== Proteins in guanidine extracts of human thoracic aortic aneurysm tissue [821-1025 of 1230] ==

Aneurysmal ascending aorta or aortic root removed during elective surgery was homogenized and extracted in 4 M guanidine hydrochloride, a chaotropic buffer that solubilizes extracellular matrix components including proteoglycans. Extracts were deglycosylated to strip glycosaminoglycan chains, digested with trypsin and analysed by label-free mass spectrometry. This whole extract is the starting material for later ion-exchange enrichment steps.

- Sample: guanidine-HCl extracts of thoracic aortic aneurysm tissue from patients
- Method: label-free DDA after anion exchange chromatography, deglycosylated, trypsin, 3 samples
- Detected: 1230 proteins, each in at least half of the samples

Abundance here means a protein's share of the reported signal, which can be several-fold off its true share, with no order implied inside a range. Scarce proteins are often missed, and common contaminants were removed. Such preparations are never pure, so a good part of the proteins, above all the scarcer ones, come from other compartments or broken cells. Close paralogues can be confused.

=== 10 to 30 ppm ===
gene	accession	description	annotated_in
ADPRS	Q9NX46	ADP-ribosylhydrolase ARH3	nucleus and cytoplasm
AFM	P43652	Afamin	secreted
AKR1C3/AKR1C4	P42330	Aldo-keto reductase family 1 member C3	cytoplasm
APMAP	Q9HDC9	Adipocyte plasma membrane-associated protein	membrane
ARCN1	P48444	Coatomer subunit delta	cytoplasm and Golgi
ATP5PB	P24539	ATP synthase peripheral stalk subunit b, mitochondrial	mitochondrion
ATP6V1A	P38606	V-type proton ATPase catalytic subunit A	cytoplasm and cytosol
C1QBP	Q07021	Complement component 1 Q subcomponent-binding protein, mitochondrial	mitochondrion and nucleus
CACNA2D1	P54289	Voltage-dependent calcium channel subunit alpha-2/delta-1	membrane and cell membrane
CAMK2G	Q13555	Calcium/calmodulin-dependent protein kinase type II subunit gamma	sarcoplasmic reticulum membrane
CARTPT	Q16568	Cocaine- and amphetamine-regulated transcript protein	secreted
CHMP4A	Q9BY43	Charged multivesicular body protein 4a	cytoplasmic vesicle membrane and late endosome membrane
CNDP2	Q96KP4	Cytosolic non-specific dipeptidase	cytoplasm
COMT	P21964	Catechol O-methyltransferase	cytoplasm and cell membrane
CORO1B	Q9BR76	Coronin-1B	cytoplasm and cytoskeleton
CPB2	Q96IY4	Carboxypeptidase B2	secreted
CTHRC1	Q96CG8	Collagen triple helix repeat-containing protein 1	secreted and extracellular space
CTPS1	P17812	CTP synthase 1	cytoplasm and cytosol
CZIB	Q9NWV4	CXXC motif containing zinc binding protein	
DDX19A/DDX19B	Q9NUU7	ATP-dependent RNA helicase DDX19A	cytoplasm and nucleus
DKK3	Q9UBP4	Dickkopf-related protein 3	secreted
EIF6	P56537	Eukaryotic translation initiation factor 6	cytoplasm and nucleus
ELANE	P08246	Neutrophil elastase	cytoplasmic vesicle and phagosome
ELN	P15502	Elastin	secreted and extracellular space
ENOPH1	Q9UHY7	Enolase-phosphatase E1	cytoplasm and nucleus
ENPP1	P22413	Ectonucleotide pyrophosphatase/phosphodiesterase family member 1	cell membrane and basolateral cell membrane
EPB42	P16452	Protein 4.2	cell membrane and cytoplasm
FHL5	Q5TD97	Four and a half LIM domains protein 5	nucleus
FKBP3	Q00688	Peptidyl-prolyl cis-trans isomerase FKBP3	nucleus
FLII	Q13045	Protein flightless-1 homolog	nucleus and cytoplasm
FN3KRP	Q9HA64	Ketosamine-3-kinase	
GOT2	P00505	Aspartate aminotransferase, mitochondrial	mitochondrion and cell membrane
GPD1L	Q8N335	Glycerol-3-phosphate dehydrogenase 1-like protein	cytoplasm
H1-0	P07305	Histone H1.0	nucleus and chromosome
HADHB	P55084	Trifunctional enzyme subunit beta, mitochondrial	mitochondrion and endoplasmic reticulum
HMGB2	P26583	High mobility group protein B2	nucleus and chromosome
HNMT	P50135	Histamine N-methyltransferase	cytoplasm
HNRNPF	P52597	Heterogeneous nuclear ribonucleoprotein F	nucleus and nucleoplasm
HNRNPR	O43390	Heterogeneous nuclear ribonucleoprotein R	nucleus and microsome
IPO5	O00410	Importin-5	cytoplasm and nucleus
IST1	P53990	IST1 homolog	cytoplasmic vesicle and cytoplasm
ISYNA1	Q9NPH2	Inositol-3-phosphate synthase 1	cytoplasm
MEGF6	O75095	Multiple epidermal growth factor-like domains protein 6	secreted
MMP9	P14780	Matrix metalloproteinase-9	secreted and extracellular space
MPRIP	Q6WCQ1	Myosin phosphatase Rho-interacting protein	cytoplasm and cytoskeleton
NIT2	Q9NQR4	Omega-amidase NIT2	cytoplasm
OTUB1	Q96FW1	Ubiquitin thioesterase OTUB1	cytoplasm
PAWR	Q96IZ0	PRKC apoptosis WT1 regulator protein	cytoplasm and nucleus
PCOLCE2	Q9UKZ9	Procollagen C-endopeptidase enhancer 2	secreted
PDAP1	Q13442	28 kDa heat- and acid-stable phosphoprotein	
PDCD10	Q9BUL8	Programmed cell death protein 10	cytoplasm and Golgi
PDCD6	O75340	Programmed cell death protein 6	endoplasmic reticulum and cytoplasmic vesicle
PDHA1	P08559	Pyruvate dehydrogenase E1 component subunit alpha, somatic form, mitochondrial	mitochondrion
PIP4K2A	P48426	Phosphatidylinositol 5-phosphate 4-kinase type-2 alpha	cell membrane and nucleus
PSMB1	P20618	Proteasome subunit beta type-1	cytoplasm and nucleus
PSMB4	P28070	Proteasome subunit beta type-4	cytoplasm and nucleus
PSMB7	Q99436	Proteasome subunit beta type-7	cytoplasm and nucleus
PSMC6	P62333	26S proteasome regulatory subunit 10B	cytoplasm and nucleus
PSMD11	O00231	26S proteasome non-ATPase regulatory subunit 11	nucleus and cytoplasm
PSMD4	P55036	26S proteasome non-ATPase regulatory subunit 4	
PSME2	Q9UL46	Proteasome activator complex subunit 2	
PTPN11	Q06124	Tyrosine-protein phosphatase non-receptor type 11	cytoplasm and nucleus
QDPR	P09417	Dihydropteridine reductase	
RAB1B/RAB1C	Q9H0U4	Ras-related protein Rab-1B	cytoplasm and membrane
RAB23	Q9ULC3	Ras-related protein Rab-23	cell membrane and cytoplasm
RAB5B	P61020	Ras-related protein Rab-5B	cell membrane and early endosome membrane
RPL10/RPL10L	P27635	Large ribosomal subunit protein uL16	cytoplasm
RPN2	P04844	Dolichyl-diphosphooligosaccharide--protein glycosyltransferase subunit 2	endoplasmic reticulum
RPS21	P63220	Small ribosomal subunit protein eS21	cytoplasm and cytosol
RPS8	P62241	Small ribosomal subunit protein eS8	cytoplasm and membrane
RTN3	O95197	Reticulon-3	endoplasmic reticulum and Golgi
S100A6	P06703	Protein S100-A6	nucleus and cytoplasm
SARS1	P49591	Serine--tRNA ligase, cytoplasmic	cytoplasm and nucleus
SEPTIN8	Q92599	Septin-8	cytoplasm and cytoskeleton
SERBP1	Q8NC51	SERPINE1 mRNA-binding protein 1	cytoplasm and nucleus
SERPINE1	P05121	Plasminogen activator inhibitor 1	secreted
SNX1	Q13596	Sorting nexin-1	endosome membrane and Golgi
SNX12/SNX3	Q9UMY4	Sorting nexin-12	membrane
SRI	P30626	Sorcin	cytoplasm and sarcoplasmic reticulum membrane
SRSF1	Q07955	Serine/arginine-rich splicing factor 1	cytoplasm and nucleus
SRSF2	Q01130	Serine/arginine-rich splicing factor 2	nucleus and nucleoplasm
STAB1	Q9NY15	Stabilin-1	membrane
SUSD2	Q9UGT4	Sushi domain-containing protein 2	cell membrane
TAX1BP3	O14907	Tax1-binding protein 3	cytoplasm and nucleus
TNS3	Q68CZ2	Tensin-3	cell junction and focal adhesion
TUBB4A	P04350	Tubulin beta-4A chain	cytoplasm and cytoskeleton
TWF2	Q6IBS0	Twinfilin-2	cytoplasm and cytoskeleton
UQCRC2	P22695	Cytochrome b-c1 complex subunit 2, mitochondrial	mitochondrion
VDAC3	Q9Y277	Non-selective voltage-gated ion channel VDAC3	mitochondrion and membrane
WARS1	P23381	Tryptophan--tRNA ligase, cytoplasmic	cytoplasm

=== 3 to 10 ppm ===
gene_name	accession	protein_name	annotated_in
ACO1	P21399	Cytoplasmic aconitate hydratase	cytoplasm and cytosol
ACOT2/ACOT1	P49753	Acyl-coenzyme A thioesterase 2, mitochondrial	mitochondrion
ACP1	P24666	Low molecular weight phosphotyrosine protein phosphatase	cytoplasm
ADD1	P35611	Alpha-adducin	cytoplasm and cytoskeleton
AKAP12	Q02952	A-kinase anchor protein 12	cytoplasm and cell cortex
AKR1B1	P15121	Aldo-keto reductase family 1 member B1	cytoplasm
ALCAM	Q13740	CD166 antigen	cell membrane and cell projection
AP2A2	O94973	AP-2 complex subunit alpha-2	cell membrane and membrane
APOD	P05090	Apolipoprotein D	secreted
APRT	P07741	Adenine phosphoribosyltransferase	cytoplasm
ATP5F1D	P30049	ATP synthase F(1) complex subunit delta, mitochondrial	mitochondrion
ATP5MF	P56134	ATP synthase F(0) complex subunit f, mitochondrial	mitochondrion
BPGM	P07738	Bisphosphoglycerate mutase	
CA3	P07451	Carbonic anhydrase 3	cytoplasm
CAST	P20810	Calpastatin	
CBX1	P83916	Chromobox protein homolog 1	nucleus
CIRBP	Q14011	Cold-inducible RNA-binding protein	nucleus and nucleoplasm
CMA1	P23946	Chymase	secreted and cytoplasmic granule
CNBP	P62633	CCHC-type zinc finger nucleic acid binding protein	nucleus and cytoplasm
COPA	P53621	Coatomer subunit alpha	cytoplasm and Golgi
DDAH1	O94760	N(G),N(G)-dimethylarginine dimethylaminohydrolase 1	
DDOST	P39656	Dolichyl-diphosphooligosaccharide--protein glycosyltransferase 48 kDa subunit	endoplasmic reticulum
DYNC1I2	Q13409	Cytoplasmic dynein 1 intermediate chain 2	cytoplasm and cytoskeleton
EIF2S1	P05198	Eukaryotic translation initiation factor 2 subunit 1	cytoplasm and stress granule
EIF2S3/EIF2S3B	P41091	Eukaryotic translation initiation factor 2 subunit 3	cytoplasm and cytosol
EIF4A1	P60842	Eukaryotic initiation factor 4A-I	cytoplasm and perinuclear region
ENDOD1	O94919	Endonuclease domain-containing 1 protein	secreted
EPDR1	Q9UM22	Mammalian ependymin-related protein 1	lysosome and secreted
ERO1A	Q96HE7	ERO1-like protein alpha	endoplasmic reticulum and Golgi
FABP5	Q01469	Fatty acid-binding protein 5	cytoplasm and nucleus
FAM114A1	Q8IWE2	Protein NOXP20	cytoplasm
FCGBP	Q9Y6R7	IgGFc-binding protein	secreted
FH	P07954	Fumarate hydratase, mitochondrial	mitochondrion and cytoplasm
FKBP10	Q96AY3	Peptidyl-prolyl cis-trans isomerase FKBP10	endoplasmic reticulum
FUS	P35637	RNA-binding protein FUS	nucleus
GAS6	Q14393	Growth arrest-specific protein 6	secreted
GASK1B	Q6UWH4	Golgi-associated kinase 1B	Golgi
GATD3	P0DPI2	Glutamine amidotransferase-like class 1 domain-containing protein 3, mitochondrial	mitochondrion
GNB4	Q9HAV0	Guanine nucleotide-binding protein subunit beta-4	
GORASP2	Q9H8Y8	Golgi reassembly-stacking protein 2	Golgi and endoplasmic reticulum
GPC1	P35052	Glypican-1	cell membrane and endosome
GPC4	O75487	Glypican-4	cell membrane and secreted
GPC6	Q9Y625	Glypican-6	cell membrane and secreted
GPX4	P36969	Phospholipid hydroperoxide glutathione peroxidase GPX4	mitochondrion and cytoplasm
GSPT1	P15170	Eukaryotic peptide chain release factor GTP-binding subunit ERF3A	
HABP2	Q14520	Factor VII-activating protease	secreted
HIP1	O00291	Huntingtin-interacting protein 1	cytoplasm and nucleus
HLA-C	P10321	HLA class I histocompatibility antigen, C alpha chain	cell membrane and endoplasmic reticulum
HNRNPH3	P31942	Heterogeneous nuclear ribonucleoprotein H3	nucleus
HNRNPUL2	Q1KMD3	Heterogeneous nuclear ribonucleoprotein U-like protein 2	nucleus
HPRT1	P00492	Hypoxanthine-guanine phosphoribosyltransferase	cytoplasm
IAH1	Q2TAA2	Isoamyl acetate-hydrolyzing esterase 1 homolog	
IGFALS	P35858	Insulin-like growth factor-binding protein complex acid labile subunit	secreted and extracellular space
IGHV3-49	A0A0A0MS15	Immunoglobulin heavy variable 3-49	secreted and cell membrane
ITGB3	P05106	Integrin beta-3	cell membrane and cell projection
ITM2B	Q9Y287	Integral membrane protein 2B	Golgi and cell membrane
JUP	P14923	Junction plakoglobin	cell junction and adherens junction
KLC1	Q07866	Kinesin light chain 1	cell projection and growth cone
KRAS/HRAS/NRAS	P01116	GTPase KRas	cell membrane and endomembrane system
LAMP1	P11279	Lysosome-associated membrane glycoprotein 1	lysosome and endosome membrane
LCN2	P80188	Neutrophil gelatinase-associated lipocalin	secreted and cytoplasmic granule lumen
LIMCH1	Q9UPQ0	LIM and calponin homology domains-containing protein 1	cytoplasm and cytoskeleton
LRRC59	Q96AG4	Leucine-rich repeat-containing protein 59	microsome membrane and endoplasmic reticulum
MYDGF	Q969H8	Myeloid-derived growth factor	secreted and endoplasmic reticulum
MYL12B	O14950	Myosin regulatory light chain 12B	
NOTCH3	Q9UM47	Neurogenic locus notch homolog protein 3	cell membrane and nucleus
NPEPPS	P55786	Puromycin-sensitive aminopeptidase	cytoplasm and cytosol
NPTN	Q9Y639	Neuroplastin	cell membrane and postsynaptic density
OSTF1	Q92882	Osteoclast-stimulating factor 1	cytoplasm
PA2G4	Q9UQ80	Proliferation-associated protein 2G4	cytoplasm and nucleus
PALM2AKAP2	Q9Y2D5	PALM2-AKAP2 fusion protein	apical cell membrane
PDE5A	O76074	cGMP-specific 3',5'-cyclic phosphodiesterase	
PEA15	Q15121	Astrocytic phosphoprotein PEA-15	cytoplasm
PGM2	Q96G03	Phosphopentomutase	cytoplasm and cytosol
PGRMC2	O15173	Membrane-associated progesterone receptor component 2	membrane and nucleus
PLCD1	P51178	1-phosphatidylinositol 4,5-bisphosphate phosphodiesterase delta-1	
PODN	Q7Z5L7	Podocan	secreted and extracellular space
PPP2R2A/PPP2R2D	P63151	Serine/threonine-protein phosphatase 2A 55 kDa regulatory subunit B alpha isoform	
PSMA1	P25786	Proteasome subunit alpha type-1	cytoplasm and nucleus
PSMA3	P25788	Proteasome subunit alpha type-3	cytoplasm and nucleus
PSMB2	P49721	Proteasome subunit beta type-2	cytoplasm and nucleus
PSMB5	P28074	Proteasome subunit beta type-5	cytoplasm and nucleus
PSMC1	P62191	26S proteasome regulatory subunit 4	cytoplasm and nucleus
PSMD12	O00232	26S proteasome non-ATPase regulatory subunit 12	
PSMD7	P51665	26S proteasome non-ATPase regulatory subunit 7	
PSME1	Q06323	Proteasome activator complex subunit 1	
Q3C1V9	Q3C1V9	Putative uncharacterized protein ENSP00000334305	
QPCT	Q16769	Glutaminyl-peptide cyclotransferase	secreted
RAI14	Q9P0K7	Ankycorbin	cytoplasm and cytoskeleton
RBMX/RBMXL1	P38159	RNA-binding motif protein, X chromosome	nucleus
RBP1	P09455	Retinol-binding protein 1	cytoplasm and lipid droplet
RPL18A	Q02543	Large ribosomal subunit protein eL20	cytoplasm
RPL21	P46778	Large ribosomal subunit protein eL21	cytoplasm and cytosol
RPL24	P83731	Large ribosomal subunit protein eL24	cytoplasm
RPS14	P62263	Small ribosomal subunit protein uS11	cytoplasm and nucleus
RUVBL1	Q9Y265	RuvB-like 1	nucleus and nucleoplasm
S100A10	P60903	Protein S100-A10	
SDHA	P31040	Succinate dehydrogenase [ubiquinone] flavoprotein subunit, mitochondrial	mitochondrion
SEC23A	Q15436	Protein transport protein Sec23A	cytoplasmic vesicle and copii-coated vesicle membrane
SELENOP	P49908	Selenoprotein P	secreted
SH3GL1	Q99961	Endophilin-A2	cytoplasm and early endosome membrane
SH3GLB2	Q9NR46	Endophilin-B2	cytoplasm
SMS	P52788	Spermine synthase	
SORT1	Q99523	Sortilin	Golgi and endosome membrane
SSH3	Q8TE77	Protein phosphatase Slingshot homolog 3	cytoplasm and cytoskeleton
SSR4	P51571	Translocon-associated protein subunit delta	endoplasmic reticulum
STRAP	Q9Y3F4	Serine-threonine kinase receptor-associated protein	cytoplasm and nucleus
TJP1	Q07157	Tight junction protein 1	cell membrane and cell junction
TMED7	Q9Y3B3	Transmembrane emp24 domain-containing protein 7	endoplasmic reticulum and Golgi
TMEM43	Q9BTV4	Transmembrane protein 43	endoplasmic reticulum and nucleus
TMT1A	Q9H8H3	Thiol S-methyltransferase TMT1A	lipid droplet and endoplasmic reticulum
TOLLIP	Q9H0E2	Toll-interacting protein	cytoplasm and endosome
USO1	O60763	General vesicular transport factor p115	cytoplasm and cytosol
VPS26A	O75436	Vacuolar protein sorting-associated protein 26A	cytoplasm and endosome membrane
YAP1	P46937	Transcriptional coactivator YAP1	cytoplasm and nucleus